SLF1, Protein SLF1, Saccharomyces cerevisiae

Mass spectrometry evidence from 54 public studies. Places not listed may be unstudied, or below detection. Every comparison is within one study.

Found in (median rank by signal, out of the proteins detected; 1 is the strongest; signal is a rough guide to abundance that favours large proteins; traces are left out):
- cultured cells [#1700 of 3600 (45 studies, middle half 1300 to 2000)]
- colonies [#1600 of 2500 (1 study)]

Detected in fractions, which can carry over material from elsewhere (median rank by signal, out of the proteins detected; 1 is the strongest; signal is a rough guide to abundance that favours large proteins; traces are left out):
- cultured cells, 78,000 g pellet [#620 of 2800 (1 study)]
- cultured cells, crude membranes [#830 of 3500 (1 study)]

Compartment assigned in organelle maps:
- cytosol [yeast cells]

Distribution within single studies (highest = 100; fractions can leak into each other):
- fractions of cultured cells: crude membranes 100, whole 54, carbonate-washed membranes 45, ER membranes, Rtn1 immunoisolation 22
- fractions of cultured cells: 78,000 g pellet 100, 1,000 g pellet 73, 3,000 g pellet 63, 24,000 g pellet 57, down to cytosol 46

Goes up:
- NatA catalytic subunit (naa10) knockout vs wild type, both in synthetic complete medium at 30 °C [BY4741 yeast cells]: 1.7x (n=4)
- NatB catalytic subunit (naa20) knockout vs wild type, both in synthetic complete medium at 30 °C [BY4741 yeast cells]: 2.1x (n=4)
- 37 °C for 60 min vs 25 °C, wild type [Saccharomyces cerevisiae cells]: 1.9x (n=3)
- prior heat shock vs no heat shock, 1 h glucose starvation [haploid Saccharomyces cerevisiae cells grown in SCD medium]: 1.7x (n=4)
- prior heat shock vs no heat shock, 1 h glucose starvation with antimycin A [haploid Saccharomyces cerevisiae cells grown in SCD medium]: 1.6x (n=4)

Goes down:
- rpn4 deletion vs wild type, both untreated [wild-type Saccharomyces cerevisiae cells grown in SCD medium]: 2x (n=4)
- nitrogen limitation (C/N 30) vs carbon limitation [Saccharomyces cerevisiae chemostat cultures at dilution rate 0.2 per hour]: 1.5x (n=2)
- nitrogen limitation (C/N 50) vs carbon limitation [Saccharomyces cerevisiae chemostat cultures at dilution rate 0.2 per hour]: 1.7x (n=2)
- nitrogen limitation (C/N 115) vs carbon limitation [Saccharomyces cerevisiae chemostat cultures at dilution rate 0.2 per hour]: 2.5x (n=2)

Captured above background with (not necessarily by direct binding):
- HA-PUB1 WT pull-down vs background control pull-down [anti-HA pull-downs from Saccharomyces cerevisiae cell lysates]: 50x (n=5)
- HA-PUB1 mutant N pull-down vs background control pull-down [anti-HA pull-downs from Saccharomyces cerevisiae cell lysates]: 6.8x (n=5)
- Prp43-TAP pull-down vs untagged control pull-down [TAP pull-downs from Saccharomyces cerevisiae BY4741 cells grown in YPD]: 5.9x (n=4)

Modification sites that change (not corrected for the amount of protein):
- S36 phosphorylation (Q12034): rapamycin for 1 h vs untreated, in npr1 deletion cells [Saccharomyces cerevisiae cells grown in synthetic dextrose complete medium]: 1.5x higher (n=3)
- S42 phosphorylation (Q12034): nitrogen starvation vs exponential growth, wild type [Saccharomyces cerevisiae wild-type cells grown in synthetic dextrose complete medium]: 1.7x higher (n=6)
- S42 phosphorylation (Q12034): starvation vs exponential growth [Saccharomyces cerevisiae BY4741 cells]: 4.3x higher (n=2)
- S427 phosphorylation (Q12034): nitrogen starvation vs exponential growth, wild type [Saccharomyces cerevisiae wild-type cells grown in synthetic dextrose complete medium]: 1.6x lower (n=6)
- S429 phosphorylation (Q12034): nitrogen starvation vs exponential growth, wild type [Saccharomyces cerevisiae wild-type cells grown in synthetic dextrose complete medium]: 2.2x lower (n=6)